CRM1 Exportin in Candida albicans [A0A1D8PRR9]

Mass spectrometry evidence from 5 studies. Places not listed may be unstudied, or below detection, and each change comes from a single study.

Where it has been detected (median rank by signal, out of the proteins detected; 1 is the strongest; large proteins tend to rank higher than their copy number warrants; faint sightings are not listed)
• cultured cells	rank 660 of 3600 (3 studies, 640 to 720)
• bone marrow-derived macrophages (Mus musculus with Candida albicans)	rank 2500 of 9300 (1 study)

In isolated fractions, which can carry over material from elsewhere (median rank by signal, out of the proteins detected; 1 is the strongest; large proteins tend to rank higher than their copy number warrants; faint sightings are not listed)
• cultured cells, mitochondria	rank 350 of 2000 (1 study)